# Gnmt, Glycine N-methyltransferase in Drosophila melanogaster

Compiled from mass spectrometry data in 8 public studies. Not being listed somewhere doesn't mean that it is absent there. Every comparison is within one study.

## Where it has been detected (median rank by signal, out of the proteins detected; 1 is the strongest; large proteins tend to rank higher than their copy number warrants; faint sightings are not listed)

  prepupa | rank 690 of 6900 (1 study)
  larva | rank 790 of 5100 (2 studies, 730 to 850)
  whole body | rank 900 of 4300 (2 studies, 460 to 1300)
  flight muscle | rank 880 of 2200 (1 study)
  head | rank 2700 of 5300 (3 studies, 1000 to 3400)

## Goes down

  Lsp2 knockdown vs control — Drosophila melanogaster prepupae — 3.5-fold (n=6)
  germ-free vs conventionally reared — whole Drosophila melanogaster flies — 1.9-fold (n=3)

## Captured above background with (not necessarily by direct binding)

  ER BirA*G3-ER vs cytosolic V5-TurboID labeling — NeutrAvidin pull-downs of biotinylated proteins from fat body of Drosophila melanogaster larvae 6 h after wing imaginal disc ablation — 2.1-fold (n=3)